# Arabidopsis thaliana At1g74300, Alpha/beta-Hydrolases superfamily protein [Q9C915]

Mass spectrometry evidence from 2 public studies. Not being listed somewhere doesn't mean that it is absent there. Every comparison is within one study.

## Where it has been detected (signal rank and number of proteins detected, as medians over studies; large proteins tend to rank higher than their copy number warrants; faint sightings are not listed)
  seed [no. 3000 of 7800 (1 study)]

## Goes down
  seeds of Arabidopsis thaliana accession Col-0; imbibed (48 h) vs after-ripened seeds, monosomal fraction: 8.2-fold (n=3)
  seeds of Arabidopsis thaliana accession Cvi-0 vs seeds of Arabidopsis thaliana accession Col-0; Cvi-0 vs Col-0, freshly harvested seeds, monosomal fraction: quantified only in Col FH mono (n=3)